## smg-4 – Suppressor with Morphological effect on Genitalia, Caenorhabditis elegans

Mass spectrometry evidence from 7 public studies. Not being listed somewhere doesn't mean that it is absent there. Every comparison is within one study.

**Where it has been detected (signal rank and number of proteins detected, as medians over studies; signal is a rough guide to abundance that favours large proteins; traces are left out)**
  gonad — rank 1800 of 2700 (1 study)
  whole organism — rank 2900 of 5200 (2 studies, 2700 to 3200)
  whole animal — rank 4100 of 6000 (1 study)

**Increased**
  day 15 vs day 1 of adulthood, wild type, in whole adult C. elegans worms: 1.6× (n=4)

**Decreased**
  day 6 vs day 0, wild type, in insoluble protein aggregates from Caenorhabditis elegans: 1.8× (n=3)
  daf-2(e1370) vs wild type, both at day 15 of adulthood, in whole adult C. elegans worms: 2.5× (n=4)

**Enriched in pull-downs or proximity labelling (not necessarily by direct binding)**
  DAF-16::TurboID pull-down vs control line pull-down, wild-type background, in streptavidin pull-downs of biotinylated proteins from whole Caenorhabditis elegans animals: quantified only in DAF-16 wild type (n=3)
  UV-crosslinked vs non-crosslinked oligo(dT) capture, wild type, in oligo(dT) pull-downs from young adult wild-type Caenorhabditis elegans worms: 14× (n=2)
  UV-crosslinked vs non-crosslinked oligo(dT) capture, vhl-1(ok161) mutant, in oligo(dT) pull-downs from young adult vhl-1(ok161) mutant Caenorhabditis elegans worms: 42× (n=2)